## PYCR3 (Pyrroline-5-carboxylate reductase) in Chlorocebus sabaeus

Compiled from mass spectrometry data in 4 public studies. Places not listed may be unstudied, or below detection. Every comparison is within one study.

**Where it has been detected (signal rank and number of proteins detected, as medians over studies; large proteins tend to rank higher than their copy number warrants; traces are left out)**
Vero E6 cells (Chlorocebus sabaeus with Severe acute respiratory syndrome coronavirus 2): rank 1600 of 4400 (3 studies, 1100 to 2100)
Vero E6 cells: rank 2300 of 6100 (1 study)
COS-7 cells: rank 3400 of 7900 (1 study)